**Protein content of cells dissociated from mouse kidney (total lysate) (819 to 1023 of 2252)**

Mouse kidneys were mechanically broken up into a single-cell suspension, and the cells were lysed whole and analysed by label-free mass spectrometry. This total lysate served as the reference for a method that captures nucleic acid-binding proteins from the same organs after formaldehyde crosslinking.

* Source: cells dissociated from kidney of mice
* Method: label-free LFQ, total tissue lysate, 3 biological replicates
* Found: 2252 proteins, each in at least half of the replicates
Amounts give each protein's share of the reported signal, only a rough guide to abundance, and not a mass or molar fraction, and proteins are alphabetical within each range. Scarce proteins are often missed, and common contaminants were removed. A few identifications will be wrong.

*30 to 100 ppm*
* Abcb10
* Acad11
* Acot12
* Acy1
* Adsl
* Agps
* Ahcyl2
* Akr1b1
* Amn
* Ank3
* Anp32a
* Ap1b1
* Ap2a2
* Arhgap1
* Atp11a
* Atp13a1
* Atp6v0d1
* Atp6v1c1
* Blvra
* Ca5b
* Calu
* Cand1
* Cap1
* Capzb
* Ccdc47
* Ccdc90b
* Cct7
* Cd151
* Cd81
* Chp1
* Clic1
* Cmpk1
* Cnpy2
* Coa3
* Copa
* Copb2
* Cpq
* Cstb
* Ctnnb1
* Dars2
* Ddx41
* Dhfr
* Dhodh
* Dhrs7b
* Dnajb11
* Dnpep
* Dpep1
* Echdc1
* Eea1
* Eef1g
* Ehd1
* Erap1
* Ergic1
* Ermp1
* Faah
* Fabp3
* Fam136a
* Fam210a
* Fars2
* Fasn
* Fkbp4
* Flnb
* Folr1
* Galm
* Glb1
* Glo1
* Gna13
* Gnas/Gnal
* Gng12
* Gpt2
* Grn
* Gstm5
* Gstt1
* H1-0
* H1-2
* H6pd
* Hdhd5
* Hebp1
* Hmgb1
* Hmox2
* Hras
* Hscb
* Hsd17b12
* Htra2
* Htt
* Irgm1
* Iscu
* Itgav
* Lamp2
* Lipa
* Lpcat3
* Lrrc59
* M6pr
* Mcat
* Me1
* Mettl26
* Mfn1
* Mipep
* Mix23
* Mmaa
* Mmab
* Mogs
* Mri1
* Mrpl11
* Mrpl12
* Mrpl22
* Mrpl23
* Mrpl3
* Mrpl44
* Mrpl46
* Mrpl9
* Mrps15
* Mrps26
* Mrps5
* mt-Co3
* Mtnd1
* Mttp
* Mydgf
* Naca
* Nars2
* Nat8f1
* Ndufb2
* Nfu1
* Nln
* Nmnat3
* Npepps
* Nsdhl
* Ociad1
* Oxsm
* Pacsin2
* Pepd
* Phyh
* Pls1
* Podxl
* Ppa1
* Prom1
* Prps1
* Psma1
* Psma7
* Psmb2
* Psmb7
* Ptrh2
* Q8VE95 – UPF0598 protein C8orf82 homolog
* Qprt
* Rab18
* Rac1
* Rap1a
* Rdh14
* Rdx
* Rpl10/Rpl10l
* Rpl10a
* Rpl13
* Rpl14
* Rpl18
* Rpl18a
* Rpl24
* Rpl27
* Rpl28
* Rpl7
* Rplp0
* Rps12
* Rps13
* Rps15a
* Rps16
* Rps19
* Rps6
* Rps9
* Rpsa
* Rtn4
* Sars2
* Scrn2
* Sfxn5
* Sigirr
* Sirt5
* Skp1
* Slc22a7
* Slc25a16
* Slc25a51
* Slc2a2
* Slc5a1
* Slc6a18
* Slc6a20b
* Spryd4
* St13
* Stoml2
* Surf1
* Syncrip
* Tbc1d13
* Tbrg4
* Tcn2
* Tf
* Timm23
* Timm8b
* Tm9sf3
* Tmem109
* Tmem11
* Tmem126a
* Tmigd1
* Tspo
* Tuba4a
* Txnrd1
* Uap1l1
* Upf1
* Vars2
* Vps29